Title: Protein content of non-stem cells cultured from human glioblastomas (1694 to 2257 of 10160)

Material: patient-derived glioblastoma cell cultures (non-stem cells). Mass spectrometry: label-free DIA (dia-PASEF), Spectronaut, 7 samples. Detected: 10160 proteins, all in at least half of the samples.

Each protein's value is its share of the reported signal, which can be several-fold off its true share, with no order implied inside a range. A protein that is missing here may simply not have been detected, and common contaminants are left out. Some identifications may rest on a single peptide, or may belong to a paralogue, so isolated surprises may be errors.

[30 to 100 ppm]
AAGAB (Alpha- and gamma-adaptin-binding protein p34); ABCC1 (Multidrug resistance-associated protein 1); ABCF3 (ATP-binding cassette sub-family F member 3); ABI1 (Abl interactor 1); ABI2 (Abl interactor 2); ABRACL (Costars family protein ABRACL); ACACA (Acetyl-CoA carboxylase 1); ACAD9 (Complex I assembly factor ACAD9, mitochondrial); ACADM (Medium-chain specific acyl-CoA dehydrogenase, mitochondrial); ACBD3 (Golgi resident protein GCP60); ACOT13 (Acyl-coenzyme A thioesterase 13); ACOX3 (Peroxisomal acyl-coenzyme A oxidase 3); ACP2 (Lysosomal acid phosphatase); ACSL1 (Long-chain-fatty-acid--CoA ligase 1); ACTR10 (Actin-related protein 10); ACYP1 (Acylphosphatase-1); ADAM9 (Disintegrin and metalloproteinase domain-containing protein 9); ADPRS (ADP-ribosylhydrolase ARH3); ADSL (Adenylosuccinate lyase); AGK (Acylglycerol kinase, mitochondrial); AGPS (Alkyldihydroxyacetonephosphate synthase, peroxisomal); AGTRAP (Type-1 angiotensin II receptor-associated protein); AK3 (GTP:AMP phosphotransferase AK3, mitochondrial); AKR1B10 (Aldo-keto reductase family 1 member B10); AKT1 (RAC-alpha serine/threonine-protein kinase); ALDH3A2 (Aldehyde dehydrogenase family 3 member A2); ALDH6A1 (Methylmalonate-semialdehyde/malonate-semialdehyde dehydrogenase [acylating], mitochondrial).
ALG1 (Chitobiosyldiphosphodolichol beta-mannosyltransferase); ALG2 (Alpha-1,3/1,6-mannosyltransferase ALG2); ALG5 (Dolichyl-phosphate beta-glucosyltransferase); ANKFY1 (Rabankyrin-5); ANKRD13A (Ankyrin repeat domain-containing protein 13A); ANO10 (Anoctamin-10); AP1S2 (AP-1 complex subunit sigma-2); AP2S1 (AP-2 complex subunit sigma); AP3M1 (AP-3 complex subunit mu-1); AP3S1 (AP-3 complex subunit sigma-1); APH1A (Gamma-secretase subunit APH-1A); ARHGAP27 (Rho GTPase-activating protein 27); ARHGAP5 (Rho GTPase-activating protein 5); ARHGEF1 (Rho guanine nucleotide exchange factor 1); ARHGEF7 (Rho guanine nucleotide exchange factor 7); ARL2BP (ADP-ribosylation factor-like protein 2-binding protein); ARMCX2 (Armadillo repeat-containing X-linked protein 2); ARMT1 (Damage-control phosphatase ARMT1); ARPC5L (Actin-related protein 2/3 complex subunit 5-like protein); ARPP19 (cAMP-regulated phosphoprotein 19); ASAP1 (Arf-GAP with SH3 domain, ANK repeat and PH domain-containing protein 1); ASNS (Asparagine synthetase [glutamine-hydrolyzing]); ATG3 (Ubiquitin-like-conjugating enzyme ATG3); ATP2B1 (Plasma membrane calcium-transporting ATPase 1); ATP5ME (ATP synthase F(0) complex subunit e, mitochondrial); ATP5PF (ATP synthase peripheral stalk subunit F6, mitochondrial); ATP6V0A1 (V-type proton ATPase 116 kDa subunit a 1).
ATP6V1B1 (V-type proton ATPase subunit B, kidney isoform); ATP6V1E2 (V-type proton ATPase subunit E 2); ATXN10 (Ataxin-10); ATXN2L (Ataxin-2-like protein); BACC1 (BPTF-associated chromatin complex component 1); BAG6 (Large proline-rich protein BAG6); BCAT1 (Branched-chain-amino-acid aminotransferase, cytosolic); BCKDHB (2-oxoisovalerate dehydrogenase subunit beta, mitochondrial); BCLAF1 (Bcl-2-associated transcription factor 1); BPGM (Bisphosphoglycerate mutase); BPNT1 (3'(2'),5'-bisphosphate nucleotidase 1); BTF3L4 (Transcription factor BTF3 homolog 4); C11orf54 (Ester hydrolase C11orf54); C1QC (Complement C1q subcomponent subunit C); CAB39 (Calcium-binding protein 39); CALHM5 (Calcium homeostasis modulator protein 5); CARM1 (Histone-arginine methyltransferase CARM1); CARMIL2 (Capping protein, Arp2/3 and myosin-I linker protein 2); CAT (Catalase); CBS (Cystathionine beta-synthase); CBX5 (Chromobox protein homolog 5); CC2D1A (Coiled-coil and C2 domain-containing protein 1A); CCDC22 (Coiled-coil domain-containing protein 22); CCDC47 (PAT complex subunit CCDC47); CCDC6 (Coiled-coil domain-containing protein 6); CD109 (CD109 antigen); CD248 (Endosialin).
CD276 (CD276 antigen); CD47 (Leukocyte surface antigen CD47); CD99 (CD99 antigen); CDC42EP1 (Cdc42 effector protein 1); CDC42EP3 (Cdc42 effector protein 3); CDH6 (Cadherin-6); CDK5 (Cyclin-dependent kinase 5); CDS2 (Phosphatidate cytidylyltransferase 2); CDV3 (Protein CDV3 homolog); CERS2 (Ceramide synthase 2); CHCHD3 (MICOS complex subunit MIC19); CHD4 (Chromodomain-helicase-DNA-binding protein 4); CHMP3 (Charged multivesicular body protein 3); CHP1 (Calcineurin B homologous protein 1); CLASP1 (CLIP-associating protein 1); CLINT1 (Clathrin interactor 1); CLNS1A (Methylosome subunit pICln); CLPX (ATP-dependent clpX-like chaperone, mitochondrial); CNN1 (Calponin-1); CNPY3 (Protein canopy homolog 3); CNPY4 (Protein canopy homolog 4); COA3 (Cytochrome c oxidase assembly factor 3 homolog, mitochondrial); COG1 (Conserved oligomeric Golgi complex subunit 1); COL2A1 (Collagen alpha-1(II) chain); COL8A1 (Collagen alpha-1(VIII) chain); COMMD3 (COMM domain-containing protein 3); COMMD6 (COMM domain-containing protein 6).
COMMD9 (COMM domain-containing protein 9); COPS5 (COP9 signalosome complex subunit 5); COPS6 (COP9 signalosome complex subunit 6); CPOX (Oxygen-dependent coproporphyrinogen-III oxidase, mitochondrial); CPS1 (Carbamoyl-phosphate synthase [ammonia], mitochondrial); CPSF7 (Cleavage and polyadenylation specificity factor subunit 7); CRK (Adapter molecule crk); CRYZ (Quinone oxidoreductase); CSRP2 (Cysteine and glycine-rich protein 2); CTPS2 (CTP synthase 2); CYB5A (Cytochrome b5); CYB5R1 (NADH-cytochrome b5 reductase 1); DARS2 (Aspartate--tRNA ligase, mitochondrial); DCBLD2 (Discoidin, CUB and LCCL domain-containing protein 2); DCK (Deoxycytidine kinase); DCTN4 (Dynactin subunit 4); DCTN5 (Dynactin subunit 5); DCUN1D1 (DCN1-like protein 1); DDX19B (ATP-dependent RNA helicase DDX19B); DDX21 (Nucleolar RNA helicase 2); DDX23 (Probable ATP-dependent RNA helicase DDX23); DDX42 (ATP-dependent RNA helicase DDX42); DDX46 (Probable ATP-dependent RNA helicase DDX46); DDX60 (Probable ATP-dependent RNA helicase DDX60); DERA (Deoxyribose-phosphate aldolase); DESI2 (Deubiquitinase DESI2); DGKA (Diacylglycerol kinase alpha).
DHX29 (ATP-dependent RNA helicase DHX29); DHX38 (Pre-mRNA-splicing factor ATP-dependent RNA helicase PRP16); DLG1 (Disks large homolog 1); DNAJC7 (DnaJ homolog subfamily C member 7); DNASE2 (Deoxyribonuclease-2-alpha); DNM2 (Dynamin-2); DRG2 (Developmentally-regulated GTP-binding protein 2); DSP (Desmoplakin); ECI2 (Enoyl-CoA delta isomerase 2); EFL1 (Elongation factor-like GTPase 1); EHD4 (EH domain-containing protein 4); EIF1AX (Eukaryotic translation initiation factor 1A, X-chromosomal); EIF2B2 (Translation initiation factor eIF2B subunit beta); EIF3G (Eukaryotic translation initiation factor 3 subunit G); EIF4A3 (Eukaryotic initiation factor 4A-III); EIF4EBP1 (Eukaryotic translation initiation factor 4E-binding protein 1); EMC2 (ER membrane protein complex subunit 2); EMC4 (ER membrane protein complex subunit 4); EMC7 (Endoplasmic reticulum membrane protein complex subunit 7); EPB41L1 (Band 4.1-like protein 1); EPN1 (Epsin-1); EPS15L1 (Epidermal growth factor receptor substrate 15-like 1); ERAP1 (Endoplasmic reticulum aminopeptidase 1); ERBIN (Erbin); ERC1 (ELKS/Rab6-interacting/CAST family member 1); ERGIC3 (Endoplasmic reticulum-Golgi intermediate compartment protein 3); ETFDH (Electron transfer flavoprotein-ubiquinone oxidoreductase, mitochondrial).
EXOC4 (Exocyst complex component 4); EXOC5 (Exocyst complex component 5); EXOC6B (Exocyst complex component 6B); FAF2 (FAS-associated factor 2); FAHD2A (Oxaloacetate tautomerase FAHD2A, mitochondrial); FAM114A2 (Protein FAM114A2); FANCM (Fanconi anemia group M protein); FBN1 (Fibrillin-1); FDFT1 (Squalene synthase); FEM1C (Protein fem-1 homolog C); FKBP15 (FK506-binding protein 15); FSTL1 (Follistatin-related protein 1); FTH1 (Ferritin heavy chain); FTL (Ferritin light chain); FUS (RNA-binding protein FUS); FYCO1 (FYVE and coiled-coil domain-containing protein 1); GAK (Cyclin-G-associated kinase); GALK1 (Galactokinase); GAPVD1 (GTPase-activating protein and VPS9 domain-containing protein 1); GATD1 (Glutamine amidotransferase-like class 1 domain-containing protein 1); GBF1 (Golgi-specific brefeldin A-resistance guanine nucleotide exchange factor 1); GBP3 (Guanylate-binding protein 3); GGCX (Vitamin K-dependent gamma-carboxylase); GGT5 (Glutathione hydrolase 5 proenzyme); GLRX5 (Glutaredoxin-related protein 5, mitochondrial); GLTP (Glycolipid transfer protein); GM2A (Ganglioside GM2 activator).
GMPS (GMP synthase [glutamine-hydrolyzing]); GNAI3 (Guanine nucleotide-binding protein G(i) subunit alpha-3); GNAQ (Guanine nucleotide-binding protein G(q) subunit alpha); GNL3 (Guanine nucleotide-binding protein-like 3); GOLGA2 (Golgin subfamily A member 2); GOLGA3 (Golgin subfamily A member 3); GOLT1B (Vesicle transport protein GOT1B); GPM6B (Neuronal membrane glycoprotein M6-b); GRWD1 (Glutamate-rich WD repeat-containing protein 1); GSR (Glutathione reductase, mitochondrial); GSS (Glutathione synthetase); GSTK1 (Glutathione S-transferase kappa 1); GSTM2 (Glutathione S-transferase Mu 2); HAGH (Hydroxyacylglutathione hydrolase, mitochondrial); HBS1L (HBS1-like protein); HCCS (Holocytochrome c-type synthase); HDAC1 (Histone deacetylase 1); HEATR3 (HEAT repeat-containing protein 3); HERC4 (Probable E3 ubiquitin-protein ligase HERC4); HIGD1A (HIG1 domain family member 1A, mitochondrial); HMGCL (Hydroxymethylglutaryl-CoA lyase, mitochondrial); HMGCS1 (Hydroxymethylglutaryl-CoA synthase, cytoplasmic); HMGN1 (Non-histone chromosomal protein HMG-14); HMGN2 (Non-histone chromosomal protein HMG-17); HMOX1 (Heme oxygenase 1); HNRNPL (Heterogeneous nuclear ribonucleoprotein L); HOOK3 (Protein Hook homolog 3).
HSDL1 (Inactive hydroxysteroid dehydrogenase-like protein 1); HSDL2 (Hydroxysteroid dehydrogenase-like protein 2); HSPBP1 (Hsp70-binding protein 1); IDH3A (Isocitrate dehydrogenase [NAD] subunit alpha, mitochondrial); IFIT1 (Antiviral innate immune response effector IFIT1); IFIT3 (Interferon-induced protein with tetratricopeptide repeats 3); IGBP1 (Immunoglobulin-binding protein 1); IGF2BP2 (Insulin-like growth factor 2 mRNA-binding protein 2); IGF2BP3 (Insulin-like growth factor 2 mRNA-binding protein 3); IGFBP2 (Insulin-like growth factor-binding protein 2); IGFBP3 (Insulin-like growth factor-binding protein 3); ILKAP (Integrin-linked kinase-associated serine/threonine phosphatase 2C); ILVBL (2-hydroxyacyl-CoA lyase 2); ISYNA1 (Inositol-3-phosphate synthase 1); ITGA1 (Integrin alpha-1); ITGA11 (Integrin alpha-11); ITGA7 (Integrin alpha-7); ITPA (Inosine triphosphate pyrophosphatase); IVD (Isovaleryl-CoA dehydrogenase, mitochondrial); JAGN1 (Protein jagunal homolog 1); JPT2 (Jupiter microtubule associated homolog 2); KATNB1 (Katanin p80 WD40 repeat-containing subunit B1); KCNMA1 (Calcium-activated potassium channel subunit alpha-1); KDELR3 (ER lumen protein-retaining receptor 3); KDSR (3-ketodihydrosphingosine reductase); KHDRBS3 (KH domain-containing, RNA-binding, signal transduction-associated protein 3); KPNA2 (Importin subunit alpha-1).
L3HYPDH (Trans-3-hydroxy-L-proline dehydratase); LACTB (Serine beta-lactamase-like protein LACTB, mitochondrial); LAMA4 (Laminin subunit alpha-4); LAMB1 (Laminin subunit beta-1); LARP4 (La-related protein 4); LCMT1 (Leucine carboxyl methyltransferase 1); LEMD2 (LEM domain-containing protein 2); LIN7C (Protein lin-7 homolog C); LRPAP1 (Alpha-2-macroglobulin receptor-associated protein); LRRC20 (Leucine-rich repeat-containing protein 20); LSM2 (U6 snRNA-associated Sm-like protein LSm2); LUC7L2 (Putative RNA-binding protein Luc7-like 2); LZIC (Protein LZIC); MAGOHB (Protein mago nashi homolog 2); MAN2A1 (Alpha-mannosidase 2); MAP1LC3A (Microtubule-associated protein 1 light chain 3 alpha); MAPRE2 (Microtubule-associated protein RP/EB family member 2); MAPRE3 (Microtubule-associated protein RP/EB family member 3); MAVS (Mitochondrial antiviral-signaling protein); MBNL1 (Muscleblind-like protein 1); MCCC1 (Methylcrotonoyl-CoA carboxylase subunit alpha, mitochondrial); MCCC2 (Methylcrotonoyl-CoA carboxylase beta chain, mitochondrial); MCM7 (DNA replication licensing factor MCM7); ME1 (NADP-dependent malic enzyme); ME2 (NAD-dependent malic enzyme, mitochondrial); METAP2 (Methionine aminopeptidase 2); MGAT1 (Alpha-1,3-mannosyl-glycoprotein 2-beta-N-acetylglucosaminyltransferase).
MIA3 (Transport and Golgi organization protein 1 homolog); MPI (Mannose-6-phosphate isomerase); MRGPRF (Mas-related G-protein coupled receptor member F); MRPL1 (Large ribosomal subunit protein uL1m); MRPL15 (Large ribosomal subunit protein uL15m); MRPL22 (Large ribosomal subunit protein uL22m); MRPL37 (Large ribosomal subunit protein mL37); MRPL39 (Large ribosomal subunit protein mL39); MRPS27 (Small ribosomal subunit protein mS27); MRPS31 (Small ribosomal subunit protein mS31); MRPS7 (Small ribosomal subunit protein uS7m); MRPS9 (Small ribosomal subunit protein uS9m); MRRF (Ribosome-recycling factor, mitochondrial); MSI2 (RNA-binding protein Musashi homolog 2); MT-ND3 (NADH-ubiquinone oxidoreductase chain 3); MTA2 (Metastasis-associated protein MTA2); MTCH1 (Mitochondrial carrier homolog 1); MTCL2 (Microtubule cross-linking factor 2); MTHFD1L (Monofunctional C1-tetrahydrofolate synthase, mitochondrial); MTPN (Myotrophin); MTREX (Exosome RNA helicase MTR4); MTX1 (Metaxin-1); MVB12A (Multivesicular body subunit 12A); MVD (Diphosphomevalonate decarboxylase); MX1 (Interferon-induced GTP-binding protein Mx1); MYO1B (Unconventional myosin-Ib); MYO5A (Unconventional myosin-Va).
NAGLU (Alpha-N-acetylglucosaminidase); NAXE (NAD(P)H-hydrate epimerase); NCK1 (SH2/SH3 adapter protein NCK1); NCSTN (Nicastrin); NDRG1 (Protein NDRG1); NDUFA3 (NADH dehydrogenase [ubiquinone] 1 alpha subcomplex subunit 3); NDUFAF2 (NADH dehydrogenase [ubiquinone] 1 alpha subcomplex assembly factor 2); NDUFB10 (NADH dehydrogenase [ubiquinone] 1 beta subcomplex subunit 10); NDUFB3 (NADH dehydrogenase [ubiquinone] 1 beta subcomplex subunit 3); NDUFB8 (NADH dehydrogenase [ubiquinone] 1 beta subcomplex subunit 8, mitochondrial); NDUFS4 (NADH dehydrogenase [ubiquinone] iron-sulfur protein 4, mitochondrial); NEK9 (Serine/threonine-protein kinase Nek9); NENF (Neudesin); NEXN (Nexilin); NFU1 (NFU1 iron-sulfur cluster scaffold homolog, mitochondrial); NIBAN1 (Protein Niban 1); NIPSNAP3A (Protein NipSnap homolog 3A); NMD3 (60S ribosomal export protein NMD3); NOL9 (Polynucleotide 5'-hydroxyl-kinase NOL9); NPTN (Neuroplastin); NQO2 (Ribosyldihydronicotinamide dehydrogenase [quinone]); NRDC (Nardilysin); NRP1 (Neuropilin-1); NTMT1 (N-terminal Xaa-Pro-Lys N-methyltransferase 1); NTPCR (Cancer-related nucleoside-triphosphatase); NUBP2 (Cytosolic Fe-S cluster assembly factor NUBP2); NUCKS1 (Nuclear ubiquitous casein and cyclin-dependent kinase substrate 1).
NUDCD2 (NudC domain-containing protein 2); NUDT5 (ADP-sugar pyrophosphatase); NUDT9 (ADP-ribose pyrophosphatase, mitochondrial); NUMB (Protein numb homolog); NUP205 (Nuclear pore complex protein Nup205); NUP62 (Nuclear pore glycoprotein p62); NUP88 (Nuclear pore complex protein Nup88); NUP98 (Nuclear pore complex protein Nup98-Nup96); OCIAD2 (OCIA domain-containing protein 2); OCRL (Inositol polyphosphate 5-phosphatase OCRL); OGFR (Opioid growth factor receptor); OGT (UDP-N-acetylglucosamine--peptide N-acetylglucosaminyltransferase 110 kDa subunit); OPTN (Optineurin); OSBPL9 (Oxysterol-binding protein-related protein 9); OTUD6B (Deubiquitinase OTUD6B); OTUD7B (OTU domain-containing protein 7B); OVCA2 (Esterase OVCA2); PABPC4 (Polyadenylate-binding protein 4); PAIP1 (Polyadenylate-binding protein-interacting protein 1); PALM2AKAP2 (PALM2-AKAP2 fusion protein); PALMD (Palmdelphin); PATL1 (Protein PAT1 homolog 1); PAWR (PRKC apoptosis WT1 regulator protein); PBDC1 (Protein PBDC1); PCCB (Propionyl-CoA carboxylase beta chain, mitochondrial); PCNP (PEST proteolytic signal-containing nuclear protein); PCYT1A (Choline-phosphate cytidylyltransferase A).
PCYT1B (Choline-phosphate cytidylyltransferase B); PDCL3 (Phosducin-like protein 3); PDE8A (High affinity cAMP-specific and IBMX-insensitive 3',5'-cyclic phosphodiesterase 8A); PDGFRB (Platelet-derived growth factor receptor beta); PDIA5 (Protein disulfide-isomerase A5); PEF1 (Peflin); PELO (Protein pelota homolog); PEX10 (Peroxisome biogenesis factor 10); PEX11B (Peroxisomal membrane protein 11B); PFDN4 (Prefoldin subunit 4); PGGHG (Protein-glucosylgalactosylhydroxylysine glucosidase); PIEZO1 (Piezo-type mechanosensitive ion channel component 1); PIGT (GPI-anchor transamidase component PIGT); PIK3AP1 (Phosphoinositide 3-kinase adapter protein 1); PKN1 (Serine/threonine-protein kinase N1); PLPP3 (Phospholipid phosphatase 3); PMM1 (Phosphomannomutase 1); PMS1 (PMS1 protein homolog 1); POLDIP3 (Polymerase delta-interacting protein 3); POLR2C (DNA-directed RNA polymerase II subunit RPB3); PPCS (Phosphopantothenate--cysteine ligase); PPFIA1 (Liprin-alpha-1); PPFIA3 (Liprin-alpha-3); PPFIA4 (Liprin-alpha-4); PPM1A (Protein phosphatase 1A); PPM1G (Protein phosphatase 1G); PPP1R14A (Protein phosphatase 1 regulatory subunit 14A).
PPP1R8 (Nuclear inhibitor of protein phosphatase 1); PPP1R9B (Neurabin-2); PPP2R5D (Serine/threonine-protein phosphatase 2A 56 kDa regulatory subunit delta isoform); PPP2R5E (Serine/threonine-protein phosphatase 2A 56 kDa regulatory subunit epsilon isoform); PPP6R3 (Serine/threonine-protein phosphatase 6 regulatory subunit 3); PRKAA1 (5'-AMP-activated protein kinase catalytic subunit alpha-1); PRKAG2 (5'-AMP-activated protein kinase subunit gamma-2); PRKAR2A (cAMP-dependent protein kinase type II-alpha regulatory subunit); PRKCA (Protein kinase C alpha type); PRPF40A (Pre-mRNA-processing factor 40 homolog A); PRPF8 (Pre-mRNA-processing-splicing factor 8); PRPSAP1 (Phosphoribosyl pyrophosphate synthase-associated protein 1); PRRC1 (Protein PRRC1); PRRC2A (Protein PRRC2A); PSMB2 (Proteasome subunit beta type-2); PSMB7 (Proteasome subunit beta type-7); PSMB8 (Proteasome subunit beta type-8); PSMG1 (Proteasome assembly chaperone 1); PSMG2 (Proteasome assembly chaperone 2); PSPH (Phosphoserine phosphatase); PTDSS1 (Phosphatidylserine synthase 1); PTGR1 (Prostaglandin reductase 1); PTK2 (Focal adhesion kinase 1); PTPN1 (Tyrosine-protein phosphatase non-receptor type 1); PTPN12 (Tyrosine-protein phosphatase non-receptor type 12); PUF60 (Poly(U)-binding-splicing factor PUF60); PURG (Purine-rich element-binding protein gamma).
PYCR3 (Pyrroline-5-carboxylate reductase 3); R3HCC1 (R3H and coiled-coil domain-containing protein 1); RAB31 (Ras-related protein Rab-31); RABGAP1 (Rab GTPase-activating protein 1); RABGGTB (Geranylgeranyl transferase type-2 subunit beta); RABIF (Guanine nucleotide exchange factor MSS4); RABL6 (Rab-like protein 6); RAP1A (Ras-related protein Rap-1A); RAP2B (Ras-related protein Rap-2b); RASA1 (Ras GTPase-activating protein 1); RAVER1 (Ribonucleoprotein PTB-binding 1); RBM39 (RNA-binding protein 39); RBM8A (RNA-binding protein 8A); RBMS1 (RNA-binding motif, single-stranded-interacting protein 1); RBP1 (Retinol-binding protein 1); RBPMS (RNA-binding protein with multiple splicing); RBX1 (E3 ubiquitin-protein ligase RBX1); RELA (Transcription factor p65); RELCH (RAB11-binding protein RELCH); RHOT2 (Mitochondrial Rho GTPase 2); RIMOC1 (RAB7A-interacting MON1-CCZ1 complex subunit 1); RMDN1 (Regulator of microtubule dynamics protein 1); RPA1 (Replication protein A 70 kDa DNA-binding subunit); RPA3 (Replication protein A 14 kDa subunit); RPRD1B (Regulation of nuclear pre-mRNA domain-containing protein 1B); RPS27L (Ribosomal protein eS27-like); RRAS2 (Ras-related protein R-Ras2).
RRM2B (Ribonucleoside-diphosphate reductase subunit M2 B); RTCA (RNA 3'-terminal phosphate cyclase); RTN3 (Reticulon-3); S100A10 (Protein S100-A10); SAR1B (Small COPII coat GTPase SAR1B); SARNP (SAP domain-containing ribonucleoprotein); SART1 (U4/U6.U5 tri-snRNP-associated protein 1); SCPEP1 (Retinoid-inducible serine carboxypeptidase); SCYL2 (SCY1-like protein 2); SDSL (Serine dehydratase-like); SEC24B (Protein transport protein Sec24B); SEC61A1 (Protein transport protein Sec61 subunit alpha isoform 1); SEC61A2 (Protein transport protein Sec61 subunit alpha isoform 2); SEC61B (Protein transport protein Sec61 subunit beta); SEC62 (Translocation protein SEC62); SEC63 (Translocation protein SEC63 homolog); SELENOM (Selenoprotein M); SELENOT (Thioredoxin reductase-like selenoprotein T); SEPHS1 (Selenide, water dikinase 1); SEPTIN5 (Septin-5); SEPTIN8 (Septin-8); SERPINB1 (Leukocyte elastase inhibitor); SERPINB8 (Serpin B8); SERPINB9 (Serpin B9); SF3A1 (Splicing factor 3A subunit 1); SF3A3 (Splicing factor 3A subunit 3); SGPL1 (Sphingosine-1-phosphate lyase 1).
SH3BP4 (SH3 domain-binding protein 4); SKIC8 (Superkiller complex protein 8); SLAIN2 (SLAIN motif-containing protein 2); SLC12A2 (Solute carrier family 12 member 2); SLC12A4 (Solute carrier family 12 member 4); SLC16A3 (Monocarboxylate transporter 4); SLC25A4 (ADP/ATP translocase 1); SLC2A1 (Solute carrier family 2, facilitated glucose transporter member 1); SLK (STE20-like serine/threonine-protein kinase); SMAD1 (Mothers against decapentaplegic homolog 1); SMARCA5 (SWI/SNF-related matrix-associated actin-dependent regulator of chromatin subfamily A member 5); SNAP29 (Synaptosomal-associated protein 29); SNRNP200 (U5 small nuclear ribonucleoprotein 200 kDa helicase); SNTB2 (Beta-2-syntrophin); SNX12 (Sorting nexin-12); SNX17 (Sorting nexin-17); SORBS1 (Sorbin and SH3 domain-containing protein 1); SORBS2 (Sorbin and SH3 domain-containing protein 2); SPATS2L (SPATS2-like protein); SRPRA (Signal recognition particle receptor subunit alpha); SRSF3 (Serine/arginine-rich splicing factor 3); SRSF5 (Serine/arginine-rich splicing factor 5); SRSF6 (Serine/arginine-rich splicing factor 6); STAM2 (Signal transducing adapter molecule 2); STARD3NL (STARD3 N-terminal-like protein); STAT2 (Signal transducer and activator of transcription 2); STAT5A (Signal transducer and activator of transcription 5A).
STAU1 (Double-stranded RNA-binding protein Staufen homolog 1); STING1 (Stimulator of interferon genes protein); STK3 (Serine/threonine-protein kinase 3); STK39 (STE20/SPS1-related proline-alanine-rich protein kinase); STMN2 (Stathmin-2); STRN3 (Striatin-3); STXBP3 (Syntaxin-binding protein 3); SUCLA2 (Succinate--CoA ligase [ADP-forming] subunit beta, mitochondrial); SWAP70 (Switch-associated protein 70); SYNGR2 (Synaptogyrin-2); TACC2 (Transforming acidic coiled-coil-containing protein 2); TBC1D13 (TBC1 domain family member 13); TBC1D9 (TBC1 domain family member 9); TBCD (Tubulin-specific chaperone D); TBCE (Tubulin-specific chaperone E); TCEA1 (Transcription elongation factor A protein 1); TCERG1 (Transcription elongation regulator 1); TIAL1 (Nucleolysin TIAR); TIMM13 (Mitochondrial import inner membrane translocase subunit Tim13); TIMM17A (Mitochondrial import inner membrane translocase subunit Tim17-A); TIMM8A (Mitochondrial import inner membrane translocase subunit Tim8 A); TIMP2 (Metalloproteinase inhibitor 2); TMBIM1 (Protein lifeguard 3); TMED5 (Transmembrane emp24 domain-containing protein 5); TMEM245 (Transmembrane protein 245); TMEM30A (Cell cycle control protein 50A); TMEM65 (Transmembrane protein 65).
TNFAIP8L3 (Tumor necrosis factor alpha-induced protein 8-like protein 3); TNFRSF12A (Tumor necrosis factor receptor superfamily member 12A); TNS3 (Tensin-3); TOM1L2 (TOM1-like protein 2); TOMM34 (Mitochondrial import receptor subunit TOM34); TOMM7 (Mitochondrial import receptor subunit TOM7 homolog); TP53I11 (Tumor protein p53-inducible protein 11); TRIM16 (Tripartite motif-containing protein 16); TRIOBP (TRIO and F-actin-binding protein); TRO (Trophinin); TRPV2 (Transient receptor potential cation channel subfamily V member 2); TTYH2 (Protein tweety homolog 2); TUBA4A (Tubulin alpha-4A chain); TUBB1 (Tubulin beta-1 chain); TXLNA (Alpha-taxilin); U2SURP (U2 snRNP-associated SURP motif-containing protein); UACA (Uveal autoantigen with coiled-coil domains and ankyrin repeats); UAP1L1 (UDP-N-acetylhexosamine pyrophosphorylase-like protein 1); UBA3 (NEDD8-activating enzyme E1 catalytic subunit); UBE2E1 (Ubiquitin-conjugating enzyme E2 E1); UBE2F (NEDD8-conjugating enzyme UBE2F); UBE2H (Ubiquitin-conjugating enzyme E2 H); UBE2L6 (Ubiquitin/ISG15-conjugating enzyme E2 L6); UBE2O ((E3-independent) E2 ubiquitin-conjugating enzyme); UBQLN2 (Ubiquilin-2); UBXN1 (UBX domain-containing protein 1); UBXN6 (UBX domain-containing protein 6).
UNK (RING finger protein unkempt homolog); USP39 (Ubiquitin carboxyl-terminal hydrolase 39); USP47 (Ubiquitin carboxyl-terminal hydrolase 47); USP7 (Ubiquitin carboxyl-terminal hydrolase 7); UTRN (Utrophin); VAC14 (Protein VAC14 homolog); VASP (Vasodilator-stimulated phosphoprotein); VKORC1L1 (Vitamin K epoxide reductase complex subunit 1-like protein 1); VPS33A (Vacuolar protein sorting-associated protein 33A); VPS35L (VPS35 endosomal protein-sorting factor-like); WASF2 (Actin-binding protein WASF2); WASHC5 (WASH complex subunit 5); WDFY1 (WD repeat and FYVE domain-containing protein 1); WDR44 (WD repeat-containing protein 44); WNK1 (Serine/threonine-protein kinase WNK1); YLPM1 (YLP motif-containing protein 1); YTHDF3 (YTH domain-containing family protein 3); YY1 (Transcriptional repressor protein YY1); ZC3H15 (Zinc finger CCCH domain-containing protein 15); ZMPSTE24 (CAAX prenyl protease 1 homolog); ZNF207 (BUB3-interacting and GLEBS motif-containing protein ZNF207); ZNF598 (E3 ubiquitin-protein ligase ZNF598); ZPR1 (Zinc finger protein ZPR1); ZZEF1 (Zinc finger ZZ-type and EF-hand domain-containing protein 1).